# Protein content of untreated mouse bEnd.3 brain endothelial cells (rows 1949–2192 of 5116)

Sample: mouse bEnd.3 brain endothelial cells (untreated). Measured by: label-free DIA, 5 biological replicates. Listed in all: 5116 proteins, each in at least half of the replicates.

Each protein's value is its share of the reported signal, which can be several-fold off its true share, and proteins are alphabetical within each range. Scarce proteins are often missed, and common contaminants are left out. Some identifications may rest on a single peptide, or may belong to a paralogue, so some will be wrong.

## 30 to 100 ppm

| Gene | Protein id |
| --- | --- |
| Aak1 | Q3UHJ0 |
| Abhd14b | Q8VCR7 |
| Acad10 | Q8K370 |
| Acbd3 | Q8BMP6 |
| Acin1 | Q9JIX8 |
| Aco1 | P28271 |
| Actr10 | Q9QZB7 |
| Acy1 | Q99JW2 |
| Adcy4 | Q91WF3 |
| Add3 | Q9QYB5 |
| Ago2 | Q8CJG0 |
| Aldh16a1 | Q571I9 |
| Aldh4a1 | Q8CHT0 |
| Ampd3 | O08739 |
| Anapc1 | P53995 |
| Ankfy1 | Q810B6 |
| Ankrd13a | Q80UP5 |
| Ankrd17 | Q99NH0 |
| Ap1s1 | P61967 |
| Ap2a2 | P17427 |
| Arfgap1 | Q9EPJ9 |
| Arhgap25 | Q8BYW1 |
| Arhgap31 | A6X8Z5 |
| Arhgef12 | Q8R4H2 |
| Arhgef15 | Q5FWH6 |
| Arpin | Q9D0A3 |
| Atp5mj | P56379 |
| Atxn2 | O70305 |
| Bak1 | O08734 |
| Bcar1 | Q61140 |
| Bpnt1 | Q9Z0S1 |
| Bpnt2 | Q80V26 |
| Cab39 | Q06138 |
| Cat | P24270 |
| Cd2ap | Q9JLQ0 |
| Cdc42ep2 | Q8JZX9 |
| Cdc73 | Q8JZM7 |
| Cdk5 | P49615 |
| Cers2 | Q924Z4 |
| Ciao1 | Q99KN2 |
| Cisd1 | Q91WS0 |
| Cluh | Q5SW19 |
| Cmas | Q99KK2 |
| Commd3 | Q63829 |
| Commd5 | Q8R395 |
| Creld1 | Q91XD7 |
| Crot | Q9DC50 |
| Crtap | Q9CYD3 |
| Cstf3 | Q99LI7 |
| Cul1 | Q9WTX6 |
| Cyth4 | Q80YW0 |
| Ddi2 | A2ADY9 |
| Ddx46 | Q569Z5 |
| Dennd3 | A2RT67 |
| Denr | Q9CQJ6 |
| Dhrs7b | Q99J47 |
| Dhx29 | Q6PGC1 |
| Dhx36 | Q8VHK9 |
| Dis3 | Q9CSH3 |
| Dnmt1 | P13864 |
| Dock9 | Q8BIK4 |
| Dus3l | Q91XI1 |
| Ece1 | Q4PZA2 |
| Edf1 | Q9JMG1 |
| Efl1 | Q8C0D5 |
| Eif1ax | Q8BMJ3 |
| Eif2b4 | Q61749 |
| Elmo1 | Q8BPU7 |
| Emc8 | O70378 |
| Enoph1 | Q8BGB7 |
| Entpd1 | P55772 |
| Epm2aip1 | Q8VEH5 |
| Etfdh | Q921G7 |
| Exoc2 | Q9D4H1 |
| Exosc4 | Q921I9 |
| Exosc8 | Q9D753 |
| Fbxw11 | Q5SRY7 |
| Fdxr | Q61578 |
| Filip1l | Q6P6L0 |
| Fli1 | P26323 |
| Fundc2 | Q9D6K8 |
| Gak | Q99KY4 |
| Galk2 | Q68FH4 |
| Galnt1 | O08912 |
| Galnt2 | Q6PB93 |
| Gar1 | Q9CY66 |
| Gba1 | P17439 |
| Gclc | P97494 |
| Ghitm | Q91VC9 |
| Gltp | Q9JL62 |
| Gmpr2 | Q99L27 |
| Gnpda1 | O88958 |
| Gosr1 | O88630 |
| Gosr2 | O35166 |
| Gstt3 | Q99L20 |
| Gtpbp1 | O08582 |
| Gtpbp6 | Q3U6U5 |
| Hdhd3 | Q9CYW4 |
| Hectd1 | Q69ZR2 |
| Hs1bp3 | Q3TC93 |
| Hs2st1 | Q8R3H7 |
| Hycc1 | Q6P9N1 |
| Ilvbl | Q8BU33 |
| Itgav | P43406 |
| Itpr1 | P11881 |
| Kdm1a | Q6ZQ88 |
| Kif1c | O35071 |
| Klc4 | Q9DBS5 |
| Kntc1 | Q8C3Y4 |
| Lamtor5 | Q9D1L9 |
| Larp4b | Q6A0A2 |
| Larp7 | Q05CL8 |
| Lemd2 | Q6DVA0 |
| Lrrc32 | G3XA59 |
| Lsm14a | Q8K2F8 |
| Lsm6 | P62313 |
| Lsm7 | Q9CQQ8 |
| Lztfl1 | Q9JHQ5 |
| Man1a1 | P45700 |
| Map2k2 | Q63932 |
| Mapk14 | P47811 |
| Mgat2 | Q921V5 |
| Mon2 | Q80TL7 |
| Mrps27 | Q8BK72 |
| Mrps34 | Q9JIK9 |
| Mrps9 | Q9D7N3 |
| Mtco1 | P00397 |
| Mtrex | Q9CZU3 |
| Myct1 | Q8R411 |
| Mydgf | Q9CPT4 |
| Myo1d | Q5SYD0 |
| Naa50 | Q6PGB6 |
| Naga | Q9QWR8 |
| Naxd | Q9CZ42 |
| Nceh1 | Q8BLF1 |
| Nck1 | Q99M51 |
| Ndrg3 | Q9QYF9 |
| Ndufa8 | Q9DCJ5 |
| Ndufb7 | Q9CR61 |
| Ndufb8 | Q9D6J5 |
| Ndufv2 | Q9D6J6 |
| Necap1 | Q9CR95 |
| Nenf | Q9CQ45 |
| Nipsnap2 | O55126 |
| Nmes1 | Q810Q5 |
| Nptn | P97300 |
| Nrbp1 | Q99J45 |
| Nt5c2 | Q3V1L4 |
| Nubp1 | Q9R060 |
| Nucks1 | Q80XU3 |
| Nudt2 | P56380 |
| Nudt3 | Q9JI46 |
| Nup133 | Q8R0G9 |
| Nup214 | Q80U93 |
| Nxf1 | Q99JX7 |
| Osbp | Q3B7Z2 |
| Osgep | Q8BWU5 |
| P4ha2 | Q60716 |
| Palm | Q9Z0P4 |
| Pcyox1l | Q8C7K6 |
| Pcyt1a | P49586 |
| Pdcd10 | Q8VE70 |
| Pelp1 | Q9DBD5 |
| Pfdn5 | Q9WU28 |
| Pfkp | Q9WUA3 |
| Pi4ka | E9Q3L2 |
| Pik3c2a | Q61194 |
| Plcb3 | P51432 |
| Plekho2 | Q8K124 |
| Plp2 | Q9R1Q7 |
| Pofut1 | Q91ZW2 |
| Ppih | Q9D868 |
| Prkag1 | O54950 |
| Prkra | Q9WTX2 |
| Prpf6 | Q91YR7 |
| Psmg2 | Q9EST4 |
| Pxk | Q8BX57 |
| Pym1 | Q8CHP5 |
| Rab4b | Q91ZR1 |
| Rabl6 | Q5U3K5 |
| Rai14 | Q9EP71 |
| Raly | Q64012 |
| Rbbp9 | O88851 |
| Rbm25 | B2RY56 |
| Rer1 | Q9CQU3 |
| Rfk | Q8CFV9 |
| Rhot1 | Q8BG51 |
| Rida | P52760 |
| Rpa1 | Q8VEE4 |
| Rragc | Q99K70 |
| Sar1a | P36536 |
| Scarf1 | Q5ND28 |
| Sdhc | Q9CZB0 |
| Sema3f | O88632 |
| Sf3a1 | Q8K4Z5 |
| Slain2 | Q8CI08 |
| Smchd1 | Q6P5D8 |
| Smpd2 | O70572 |
| Specc1l | Q2KN98 |
| Sptlc2 | P97363 |
| Srd5a3 | Q9WUP4 |
| Srp9 | P49962 |
| Srsf9 | Q9D0B0 |
| Stat3 | P42227 |
| Stk38 | Q91VJ4 |
| Stk39 | Q9Z1W9 |
| Supt5h | O55201 |
| Tamm41 | Q3TUH1 |
| Tbc1d13 | Q8R3D1 |
| Thumpd1 | Q99J36 |
| Tiprl | Q8BH58 |
| Tlcd3a | Q5ND56 |
| Tma7 | Q8K003 |
| Tmem167a | Q9CR64 |
| Tmem205 | Q91XE8 |
| Tmlhe | Q91ZE0 |
| Tns2 | Q8CGB6 |
| Tns3 | Q5SSZ5 |
| Tpd52 | Q62393 |
| Tpr | F6ZDS4 |
| Tra2a | Q6PFR5 |
| Tradd | Q3U0V2 |
| Trmt2a | Q8BNV1 |
| Tspan9 | Q8BJU2 |
| Ttc39b | Q8BYY4 |
| Ube2v2 | Q9D2M8 |
| Ubfd1 | Q78JW9 |
| Ubtf | P25976 |
| Ubxn4 | Q8VCH8 |
| Ufl1 | Q8CCJ3 |
| Ugdh | O70475 |
| Ugp2 | Q91ZJ5 |
| Usp15 | Q8R5H1 |
| Vps28 | Q9D1C8 |
| Vps36 | Q91XD6 |
| Vps45 | P97390 |
| Vps53 | Q8CCB4 |
| Washc2 | Q6PGL7 |
| Wdfy3 | Q6VNB8 |
| Wdr37 | Q8CBE3 |
| Wwp1 | Q8BZZ3 |
| Yme1l1 | O88967 |
| Ythdf1 | P59326 |
| Zc3hav1 | Q3UPF5 |